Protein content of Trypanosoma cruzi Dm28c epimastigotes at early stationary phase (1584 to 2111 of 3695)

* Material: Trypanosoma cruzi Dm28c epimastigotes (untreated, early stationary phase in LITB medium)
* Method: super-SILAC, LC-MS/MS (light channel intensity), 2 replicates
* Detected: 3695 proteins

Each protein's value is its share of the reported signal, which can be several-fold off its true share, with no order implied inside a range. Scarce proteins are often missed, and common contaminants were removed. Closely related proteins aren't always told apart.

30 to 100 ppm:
gene	protein
Coro1a	Coronin
KATNA1	Katanin p60 ATPase-containing subunit A1
TCDM_00017	SET domain-containing protein
TCDM_00082	ATP-dependent RNA helicase
TCDM_00093	Uncharacterized protein
TCDM_00099	Uncharacterized protein
TCDM_00135	CRAL-TRIO domain-containing protein
TCDM_00160	Uncharacterized protein
TCDM_00188	J domain-containing protein
TCDM_00223	Serine aminopeptidase S33 domain-containing protein
TCDM_00255	Acyltransferase
TCDM_00263	Uncharacterized protein
TCDM_00303	Right handed beta helix domain-containing protein
TCDM_00326	Multicopper oxidase
TCDM_00381	RRM domain-containing protein
TCDM_00422	Syntaxin 5
TCDM_00444	U2 small nuclear ribonucleoprotein 40K
TCDM_00491	Leucine-rich repeat protein
TCDM_00510	Uncharacterized protein
TCDM_00574	DNA-directed RNA polymerase
TCDM_00584	Phosphatidylinositol-4-phosphate 5-kinase
TCDM_00589	NGG1 interacting factor 3
TCDM_00631	mRNA (guanine-N(7))-methyltransferase
TCDM_00656	Nodulin-like domain-containing protein
TCDM_00727	Uncharacterized protein
TCDM_00734	Phosphoinositide phospholipase C
TCDM_00735	Nodulin-like domain-containing protein
TCDM_00847	Uncharacterized protein
TCDM_00848	DnaJ chaperone protein
TCDM_00904	Pyruvate dehydrogenase (Lipoamide) kinase
TCDM_00998	Uncharacterized protein
TCDM_01046	Pyruvate dehydrogenase (Lipoamide) kinase
TCDM_01061	Metal-binding domain-containing protein
TCDM_01062	Phosphatidylinositol-4-phosphate 5-kinase related
TCDM_01120	Uncharacterized protein
TCDM_01142	Protein kinase
TCDM_01153	C3H1-type domain-containing protein
TCDM_01161	Uncharacterized protein
TCDM_01185	Cytosolic factor SEC14
TCDM_01188	Uncharacterized protein
TCDM_01195	TPR-repeat-containing chaperone protein DNAJ
TCDM_01213	Ribonuclease
TCDM_01226	SET domain-containing protein
TCDM_01233	PUB domain-containing protein
TCDM_01238	Leucine carboxyl methyltransferase
TCDM_01240	L-ribulokinase
TCDM_01241	Pumilio/PUF RNA binding protein 1
TCDM_01265	TROVE domain-containing protein
TCDM_01293	Chaperone DNAJ protein
TCDM_01337	Uncharacterized protein
TCDM_01350	Importin N-terminal domain-containing protein
TCDM_01410	Splicing factor 3a
TCDM_01412	Unspecified product
TCDM_01418	Intraflagellar transport complex B protein 46 C terminal-domain-containing protein
TCDM_01472	RING-type domain-containing protein
TCDM_01477	Ubiquitin hydrolase
TCDM_01524	Alpha N-terminal protein methyltransferase 1
TCDM_01557	Mitochondrial SSU ribosomal protein
TCDM_01575	ATP synthase regulation protein NCA2
TCDM_01614	Protein HGH1 homolog
TCDM_01616	Nuclear pore complex protein
TCDM_01635	Nucleolar GTP-binding protein 1
TCDM_01648	Uncharacterized protein
TCDM_01859	Uncharacterized protein
TCDM_01915	ODAD1 central coiled coil region domain-containing protein
TCDM_01954	Heat shock protein DNAJ
TCDM_01990	Secretory carrier-associated membrane protein
TCDM_02031	RRM domain-containing protein
TCDM_02035	Nucleoporin
TCDM_02098	Uncharacterized protein
TCDM_02141	BSD domain-containing protein
TCDM_02172	Replication factor C
TCDM_02174	C-1-tetrahydrofolate synthase
TCDM_02179	ADF-H domain-containing protein
TCDM_02198	Glycosyl hydrolase
TCDM_02211	Uncharacterized protein
TCDM_02234	Uncharacterized protein
TCDM_02266	Uncharacterized protein
TCDM_02308	UDP-galactopyranose mutase
TCDM_02346	Transmembrane protein 135 N-terminal domain-containing protein
TCDM_02380	30S ribosomal protein S8
TCDM_02422	Cyclic nucleotide-binding domain-containing protein
TCDM_02457	Uncharacterized protein
TCDM_02479	Uncharacterized protein
TCDM_02522	Dynamin N-terminal domain-containing protein
TCDM_02574	IQ motif and ubiquitin-like domain-containing protein
TCDM_02614	Mu-adaptin 1
TCDM_02624	Translation initiation factor IF-2
TCDM_02632	MORN repeat-containing protein 5
TCDM_02660	Flagellar Member 7
TCDM_02663	Mitochondrial RNA binding protein
TCDM_02688	Chaperone DNAJ protein
TCDM_02738	Enolase
TCDM_02749	Clathrin coat assembly protein
TCDM_02818	Putative RNA editing associated helicase 2
TCDM_02837	DNA topoisomerase IB
TCDM_02846	Surface protease GP63
TCDM_02884	ABC1 protein
TCDM_02895	B box-type domain-containing protein
TCDM_02920	Immunodominant antigen
TCDM_02946	Nuclear transcription factor
TCDM_02955	Syntaxin
TCDM_03026	Nuclear cap binding protein
TCDM_03027	NADH-ubiquinone oxidoreductase complex I subunit
TCDM_03072	Uncharacterized protein
TCDM_03097	PTP1-interacting protein
TCDM_03104	Solanesyl-diphosphate synthase
TCDM_03133	Actin-like protein
TCDM_03159	Growth arrest-specific protein 8 domain-containing protein
TCDM_03221	EF-hand domain-containing protein
TCDM_03251	Uncharacterized protein
TCDM_03272	Uncharacterized protein
TCDM_03367	Uncharacterized protein
TCDM_03368	Helicase
TCDM_03395	Uncharacterized protein
TCDM_03413	Uncharacterized protein
TCDM_03448	Protein kinase domain-containing protein
TCDM_03453	Rab-like GTPase activating protein
TCDM_03461	Hook complex protein, conserved
TCDM_03551	ATP-dependent RNA helicase
TCDM_03580	Uncharacterized protein
TCDM_03630	Nuclear transmembrane protein
TCDM_03633	Aspartate aminotransferase
TCDM_03640	CBS domain-containing protein
TCDM_03670	Protein kinase
TCDM_03691	Uncharacterized protein
TCDM_03701	3-hydroxyacyl-CoA dehydrogenase C-terminal domain-containing protein
TCDM_03823	Uncharacterized protein
TCDM_03848	Uncharacterized protein
TCDM_03943	Uncharacterized protein
TCDM_03974	TPM domain-containing protein
TCDM_03980	Mucin-like glycoprotein
TCDM_04036	Uncharacterized protein
TCDM_04050	Deoxyhypusine synthase
TCDM_04062	Uncharacterized protein
TCDM_04074	Gamma-soluble NSF attachment protein
TCDM_04106	Kinesin-like protein
TCDM_04123	AAA+ ATPase domain-containing protein
TCDM_04178	Uncharacterized protein
TCDM_04195	Uncharacterized protein
TCDM_04272	Uncharacterized protein
TCDM_04294	Uncharacterized protein
TCDM_04317	Nodulin-like domain-containing protein
TCDM_04342	Uncharacterized protein
TCDM_04409	Calpain-like cysteine peptidase
TCDM_04471	C3H1-type domain-containing protein
TCDM_04581	Uncharacterized protein
TCDM_04587	DNA repair protein RAD50
TCDM_04702	Putative dolichyl-P-Man:GDP-Man1GlcNAc2-PP-dolichyl alpha-1,3-mannosyltransferase
TCDM_04709	Uncharacterized protein
TCDM_04717	Uncharacterized protein
TCDM_04723	Glycoside hydrolase family 65 C-terminal domain-containing protein
TCDM_04759	Transportin2-like protein
TCDM_04784	RNA helicase
TCDM_04803	Abnormal spindle-like microcephaly-associated protein ASH domain-containing protein
TCDM_04806	RNA uridylyltransferase
TCDM_04910	Nicotinate phosphoribosyltransferase
TCDM_04920	Uncharacterized protein
TCDM_04945	Retrotransposon hot spot (RHS) protein
TCDM_04969	CNH domain-containing protein
TCDM_05011	Uncharacterized protein
TCDM_05087	Pumilio/PUF RNA binding protein 7
TCDM_05097	Putative chaperonin HSP60
TCDM_05153	RNA cytidine acetyltransferase
TCDM_05171	Myo-inositol-1(Or 4)-monophosphatase 1
TCDM_05177	Zinc-finger protein ZPR1
TCDM_05278	Ethanolamine-phosphate cytidylyltransferase
TCDM_05371	Signal recognition particle protein
TCDM_05393	Elongation of fatty acids protein
TCDM_05404	Uncharacterized protein
TCDM_05430	RNA editing 3 terminal uridylyl transferase 1
TCDM_05431	ADP,ATP carrier protein 1
TCDM_05458	Dual specificity protein phosphatase
TCDM_05461	Paraflagellar rod protein
TCDM_05477	Adenylate kinase
TCDM_05510	Mitochondrial import inner membrane translocase subunit TIM50
TCDM_05512	Dual specificity protein phosphatase
TCDM_05525	C-5 sterol desaturase
TCDM_05529	PDEase domain-containing protein
TCDM_05547	Uncharacterized protein
TCDM_05576	DUF4042 domain-containing protein
TCDM_05587	Putative 2-aminoethylphosphonate:pyruvateaminotransferase-likeprotein,putative
TCDM_05629	Cytosolic Fe-S cluster assembly factor NUBP1 homolog
TCDM_05681	Uncharacterized protein
TCDM_05684	BRCT domain-containing protein
TCDM_05728	Uncharacterized protein
TCDM_05758	Uncharacterized protein
TCDM_05843	Helicase ATP-binding domain-containing protein
TCDM_05876	Small ribosomal subunit protein mS29
TCDM_05878	Translation initiation factor EIF-2b alpha subunit
TCDM_05916	NAD(P)-binding domain-containing protein
TCDM_05937	FAD/NAD(P)-binding domain-containing protein
TCDM_05976	E3 UFM1-protein ligase 1-like N-terminal domain-containing protein
TCDM_05988	Uncharacterized protein
TCDM_05989	RNA editing complex protein MP63
TCDM_06051	Uncharacterized protein
TCDM_06063	Protein kinase
TCDM_06066	Mitochondrial RNA binding complex 1 subunit
TCDM_06067	Autophagy-related protein 3
TCDM_06217	Mitochondrial RNA editing ligase 1
TCDM_06254	MATH domain-containing protein
TCDM_06281	Uncharacterized protein
TCDM_06385	Cation transporter
TCDM_06415	Leucine-rich repeat protein (LRRP)
TCDM_06489	Uncharacterized protein
TCDM_06579	Choline transporter-like protein
TCDM_06581	Vacuolar protein sorting-associated protein
TCDM_06586	Uncharacterized protein
TCDM_06588	Transmembrane protein
TCDM_06629	Tubulin gamma chain
TCDM_06738	Regulatory subunit of protein kinase a-like protein
TCDM_06835	Uncharacterized protein
TCDM_06849	Ubiquitin-like domain-containing protein
TCDM_06903	Uncharacterized protein
TCDM_06904	Glycosyl transferase-like protein
TCDM_06907	Actin-like protein
TCDM_06924	Uncharacterized protein
TCDM_06928	Uncharacterized protein
TCDM_06967	Fatty acyl-CoA reductase
TCDM_07089	RNA-editing substrate-binding complex 7 protein domain-containing protein
TCDM_07108	Uncharacterized protein
TCDM_07128	Uncharacterized protein
TCDM_07165	Dynein intermediate chain
TCDM_07220	Uncharacterized protein
TCDM_07237	PFU domain-containing protein
TCDM_07252	Coatomer beta subunit
TCDM_07290	Uncharacterized protein
TCDM_07293	Uncharacterized protein
TCDM_07300	Nicastrin
TCDM_07301	LysM domain-containing protein
TCDM_07308	carnosine N-methyltransferase
TCDM_07492	EF-hand domain-containing protein
TCDM_07522	C2H2-type domain-containing protein
TCDM_07569	EF-hand domain-containing protein
TCDM_07617	NUDIX hydrolase
TCDM_07641	Uncharacterized protein
TCDM_07719	Uncharacterized protein
TCDM_07721	Mitochondrial carrier protein
TCDM_07769	Nodulin-like domain-containing protein
TCDM_07774	UV excision repair protein RAD23
TCDM_07796	Tob55
TCDM_08000	Serine/threonine-protein phosphatase 2A activator
TCDM_08022	Uncharacterized protein
TCDM_08061	Vacuolar protein sorting-associated protein 13 VPS13 adaptor binding domain-containing protein
TCDM_08062	Uncharacterized protein
TCDM_08132	Uncharacterized protein
TCDM_08142	CHORD domain-containing protein
TCDM_08160	Poly(A)-specific ribonuclease PARN
TCDM_08170	CCDC81 HU domain-containing protein
TCDM_08186	Leucine-rich repeat-containing protein 51
TCDM_08232	Retrotransposon hot spot (RHS) protein
TCDM_08298	Tyrosine aminotransferase
TCDM_08315	DNA repair protein
TCDM_08327	KIF-binding protein
TCDM_08343	Association with the SNF1 complex (ASC) domain-containing protein
TCDM_08455	Uncharacterized protein
TCDM_08488	Bystin
TCDM_08492	BRCT domain-containing protein
TCDM_08554	GOLD domain-containing protein
TCDM_08559	Smr domain-containing protein
TCDM_08570	Nucleoporin (NUP54/57)
TCDM_08613	Uncharacterized protein
TCDM_08621	Uncharacterized protein
TCDM_08622	Uncharacterized protein
TCDM_08662	Mid2 domain-containing protein
TCDM_08684	AB hydrolase-1 domain-containing protein
TCDM_08793	Paraflagellar rod protein
TCDM_08875	Myosin heavy chain
TCDM_08886	DUF4110 domain-containing protein
TCDM_08983	Pre-mRNA-processing factor 19
TCDM_09008	Dispersed gene family protein 1 (DGF-1)
TCDM_09123	Kinesin-like protein
TCDM_09441	Uncharacterized protein
TCDM_09444	sn-1-specific diacylglycerol lipase
TCDM_09505	Uncharacterized protein
TCDM_09747	SET domain-containing protein
TCDM_09888	Synaptobrevin-type transport protein
TCDM_09951	Glycerol-3-phosphate acyltransferase
TCDM_10051	Uncharacterized protein
TCDM_10054	Uncharacterized protein
TCDM_10081	Protein phosphatase 2C
TCDM_10112	Mannosyl-oligosaccharide glucosidase
TCDM_10332	MGT2 magnesium transporter
TCDM_10333	MGT2 magnesium transporter
TCDM_10373	Uncharacterized protein
TCDM_10376	Uncharacterized protein
TCDM_10377	Methyltransferase type 11 domain-containing protein
TCDM_10497	Uncharacterized protein
TCDM_10498	BSD domain-containing protein
TCDM_10532	Symplekin C-terminal domain-containing protein
TCDM_10833	Dispersed protein family protein 1 (DGF-1)
TCDM_10925	Uncharacterized protein
TCDM_10949	Uncharacterized protein
TCDM_10970	Retrotransposon hot spot (RHS) protein
TCDM_11204	Protein kinase
TCDM_11205	Structural maintenance of chromosomes protein
TCDM_11672	Protein kinase
TCDM_11774	Casein kinase II subunit beta
TCDM_11776	Uncharacterized protein
TCDM_12553	RING finger protein
TCDM_13603	Saccharopine dehydrogenase
TCDM_13769	Ubiquitin-conjugating enzyme e2
TCDM_13772	Uncharacterized protein
TCDM_13837	Nucleolar RNA-binding protein
TCDM_13857	Uncharacterized protein
TCDM_13878	Glutaredoxin-like protein
TCDM_13936	Ribosomal protein L30 ferredoxin-like fold domain-containing protein
TCDM_13938	Cyclin-dependent kinases regulatory subunit
TCDM_13998	Uncharacterized protein
TCDM_14003	Dynein light chain
TCDM_14035	Thioredoxin domain-containing protein
TCDM_14053	Replication factor A protein 3
TCDM_14108	Arf-GAP domain-containing protein
TCDM_14119	Centrin
TCDM_14136	Uncharacterized protein
TCDM_14140	Protein tyrosine phosphatase-like protein
TCDM_14199	U6 snRNA-associated Sm-like protein LSm5p
TCDM_14276	DoxX
TCDM_14292	PH domain-containing protein
TCDM_14315	C2 domain-containing protein
TCDM_14346	Mechanosensitive ion channel MscS domain-containing protein
TCDM_14357	Coatomer zeta subunit
TCDM_14407	Dynein light chain
TCDM_14410	Uncharacterized protein
TCDM_14446	Tetratricopeptide repeat protein 29
TCDM_14463	Uncharacterized protein
TCDM_14480	Protein G4
TCDM_14488	START domain-containing protein

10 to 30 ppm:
gene	protein_name
TCDM_00034	Uncharacterized protein
TCDM_00060	Nucleotide-diphospho-sugar transferase domain-containing protein
TCDM_00071	Uncharacterized protein
TCDM_00096	U5 snRNA-associated splicing factor
TCDM_00165	Peroxin 19
TCDM_00204	Uncharacterized protein
TCDM_00207	tRNA wybutosine-synthesizing protein 4
TCDM_00218	Cysteine desulfurase
TCDM_00270	Phospholipid/glycerol acyltransferase domain-containing protein
TCDM_00290	Uncharacterized protein
TCDM_00561	CH-like domain-containing protein
TCDM_00618	Uncharacterized protein
TCDM_00629	Pumilio
TCDM_00632	Uncharacterized protein
TCDM_00637	Transcription modulator/accessory protein
TCDM_00723	Uncharacterized protein
TCDM_00733	Phosphoinositide phospholipase C
TCDM_00876	Uncharacterized protein
TCDM_01021	Uncharacterized protein
TCDM_01156	Uncharacterized protein
TCDM_01166	XPC-binding domain-containing protein
TCDM_01210	Uncharacterized protein
TCDM_01260	Mitochondrial RNA binding complex 1 subunit domain-containing protein
TCDM_01315	Regulator of chromosome condensation
TCDM_01367	6-phosphofructo-2-kinase/fructose-2
TCDM_01449	Uncharacterized protein
TCDM_01530	LRRK2 ARM repeat domain-containing protein
TCDM_01565	Uncharacterized protein
TCDM_01615	Uncharacterized protein
TCDM_01633	Present in the outer mitochondrial membrane proteome 13
TCDM_01785	Uncharacterized protein
TCDM_01805	RNA-editing complex protein
TCDM_01818	Uncharacterized protein
TCDM_01819	Inorganic polyphosphate/ATP-NAD kinase
TCDM_01877	Uncharacterized protein
TCDM_01898	Uncharacterized protein
TCDM_02043	Uncharacterized protein
TCDM_02062	Uncharacterized protein
TCDM_02067	Rhodanese domain-containing protein
TCDM_02075	DNA ligase
TCDM_02209	Conserved oligomeric Golgi complex subunit 2
TCDM_02247	Tetratricopeptide repeat-containing protein
TCDM_02292	Uncharacterized protein
TCDM_02333	Uncharacterized protein
TCDM_02388	Mucin TcMUCII
TCDM_02400	Pentacotripeptide-repeat region of PRORP domain-containing protein
TCDM_02447	Unspecified product
TCDM_02472	HECT domain-containing protein
TCDM_02637	Myosin heavy chain
TCDM_02655	ABC transporter
TCDM_02793	Rhodanese domain-containing protein
TCDM_02908	C2 domain-containing protein
TCDM_02950	Ribosomal protein L3 mitochondrial
TCDM_02962	DNA-directed RNA polymerase II subunit 3
TCDM_03070	Uncharacterized protein
TCDM_03071	Uncharacterized protein
TCDM_03074	Uncharacterized protein
TCDM_03084	Myo-inositol-1(Or 4)-monophosphatase 1
TCDM_03137	Rab-GAP TBC domain-containing protein
TCDM_03294	Uncharacterized protein
TCDM_03470	Uncharacterized protein
TCDM_03481	Small GTPase
TCDM_03505	Saposin B-type domain-containing protein
TCDM_03570	Uncharacterized protein
TCDM_03646	Vacuolar ATP synthase subunit d
TCDM_03680	Thioredoxin domain-containing protein
TCDM_03705	Uncharacterized protein
TCDM_03842	CSC1/OSCA1-like 7TM region domain-containing protein
TCDM_03982	Intraflagellar transport protein IFT88
TCDM_03996	Trans-sialidase
TCDM_04169	Prokaryotic-type class I peptide chain release factors domain-containing protein
TCDM_04428	HECT domain-containing protein
TCDM_04450	ADP-ribosylation factor GTPase activating protein 1
TCDM_04462	Cleavage and polyadenylation specificity factor
TCDM_04492	Receptor-type adenylate cyclase
TCDM_04567	Sas10 C-terminal domain-containing protein
TCDM_04590	Zinc finger, MYND-type containing 10
TCDM_04641	glutaryl-CoA dehydrogenase (ETF)
TCDM_04687	Flagellar attachment zone protein 1 conserved domain-containing protein
TCDM_04700	TPR-repeat protein
TCDM_04724	Endonuclease/exonuclease/phosphatase domain-containing protein
TCDM_04763	Centrosomal protein POC5
TCDM_04813	Pre-mRNA splicing factor ATP-dependent RNA helicase
TCDM_04818	Flagellar Member 1
TCDM_04832	Cilia- and flagella-associated protein 300
TCDM_04857	Multidrug resistance protein E
TCDM_04988	Uncharacterized protein
TCDM_05072	NAD synthase
TCDM_05077	Protein phosphatase 2C
TCDM_05150	Uncharacterized protein
TCDM_05174	Uncharacterized protein
TCDM_05303	Uncharacterized protein
TCDM_05357	Target of rapamycin complex subunit LST8
TCDM_05427	Uncharacterized protein
TCDM_05539	Calpain-like cysteine peptidase
TCDM_05599	Tyrosine protein kinase
TCDM_05645	tRNA nucleotidyltransferase
TCDM_05665	Uncharacterized protein
TCDM_05685	Uncharacterized protein
TCDM_05763	Uncharacterized protein
TCDM_05775	Uncharacterized protein
TCDM_05870	Plus3 domain-containing protein
TCDM_05900	CCDC113/CCDC96 coiled-coil domain-containing protein
TCDM_05963	Uncharacterized protein
TCDM_05979	EF-hand domain-containing protein
TCDM_06022	Putative RNA-editing complex protein MP81
TCDM_06084	Ubiquitin-like domain-containing protein
TCDM_06151	Putative delta-adaptin, putative,adaptor complex protein AP-3 delta subunit 1
TCDM_06152	AP-3 complex subunit delta-1
TCDM_06295	Kinesin-like protein
TCDM_06360	Zinc finger protein
TCDM_06483	Uncharacterized protein
TCDM_06491	Fungal lipase-like domain-containing protein
TCDM_06539	Serine/threonine-protein phosphatase
TCDM_06549	Serine/threonine-protein phosphatase
TCDM_06560	J domain-containing protein
TCDM_06698	DUF4200 domain-containing protein
TCDM_06828	Uncharacterized protein
TCDM_06888	Uncharacterized protein
TCDM_06911	AMP deaminase
TCDM_06951	RRM domain-containing protein
TCDM_07121	Flagellar attachment zone protein 1 conserved domain-containing protein
TCDM_07137	ELMO domain-containing protein
TCDM_07217	Short chain dehydrogenase/reductase
TCDM_07225	B30.2/SPRY domain-containing protein
TCDM_07245	Uncharacterized protein
TCDM_07270	Leucine-rich repeat protein
TCDM_07303	SET domain-containing protein
TCDM_07312	Nucleotide exchange factor Fes1 domain-containing protein
TCDM_07334	Serine/threonine-protein phosphatase
TCDM_07355	GPI transamidase component Tta1
TCDM_07644	Uncharacterized protein
TCDM_07675	Uncharacterized protein
TCDM_07678	Uncharacterized protein
TCDM_07690	Trafficking protein particle complex subunit 11 domain-containing protein
TCDM_07728	Nodulin-like domain-containing protein
TCDM_07738	Uncharacterized protein
TCDM_07757	U4/U6 small nuclear ribonuclear protein
TCDM_07781	REH2 DRSM domain-containing protein
TCDM_07811	Large ribosomal subunit protein uL29m
TCDM_07846	Sodium/sulfate symporter
TCDM_07859	Uncharacterized protein
TCDM_07874	Uncharacterized protein
TCDM_07969	Kinesin-like protein
TCDM_08064	Chorein N-terminal domain-containing protein
TCDM_08198	Uncharacterized protein
TCDM_08209	Uncharacterized protein
TCDM_08217	Cilia- and flagella-associated protein 206
TCDM_08279	Acid phosphatase
TCDM_08302	Pumilio/PUF RNA binding protein 4
TCDM_08309	DNA repair protein
TCDM_08463	Uncharacterized protein
TCDM_08683	DUF155 domain-containing protein
TCDM_08769	Uncharacterized protein
TCDM_08770	BRCT domain-containing protein
TCDM_08781	Double-strand-break repair protein rad21
TCDM_08807	MYND-type domain-containing protein
TCDM_08887	Nodulin-like domain-containing protein
TCDM_09077	Kinesin-like protein
TCDM_09142	Uncharacterized protein
TCDM_09213	Uncharacterized protein
TCDM_09281	Oligopeptidase B-like protein
TCDM_09295	Trans-sialidase
TCDM_09536	Basal body component
TCDM_10057	Methyltransferase type 11 domain-containing protein
TCDM_10094	Nucleoporin NSP1-like C-terminal domain-containing protein
TCDM_10099	Haloacid dehalogenase-like hydrolase
TCDM_10118	Cullin 2
TCDM_10211	Exonuclease domain-containing protein
TCDM_10600	Retrotransposon hot spot (RHS) protein
TCDM_10623	3'-phosphate/5'-hydroxy nucleic acid ligase
TCDM_10685	O-phosphoseryl-tRNA(Sec) selenium transferase
TCDM_10703	Peptidyl-prolyl cis-trans isomerase
TCDM_10706	Beta propeller protein
TCDM_10743	Dihydrolipoamide dehydrogenase
TCDM_10841	Oxidoreductase
TCDM_11084	Ribosome production factor 2 homolog
TCDM_11120	Trans-sialidase
TCDM_11146	Proteasome 26S non-ATPase subunit 9
TCDM_11220	Retrotransposon hot spot (RHS) protein
TCDM_11529	C3H1-type domain-containing protein
TCDM_11760	CAF17 C-terminal domain-containing protein
TCDM_12338	Retrotransposon hot spot (RHS) protein
TCDM_12384	Retrotransposon hot spot (RHS) protein
TCDM_13853	Signal peptidase I
TCDM_13917	U1-type domain-containing protein
TCDM_13993	Uncharacterized protein
TCDM_14029	Uncharacterized protein
TCDM_14180	Uncharacterized protein
TCDM_14183	Placental protein 25 (PP25)
TCDM_14187	Uncharacterized protein
TCDM_14218	Uncharacterized protein
TCDM_14222	CS domain-containing protein
TCDM_14223	Cop-coated vesicle membrane protein p24
TCDM_14229	DNA-directed RNA polymerase II/III subunit
TCDM_14316	Proteasome assembly chaperone 3
TCDM_14335	Uncharacterized protein
TCDM_14398	Phosphoadenosine phosphosulfate reductase-like protein
TCDM_14415	Dynein light chain
TCDM_14475	Radial spoke protein 11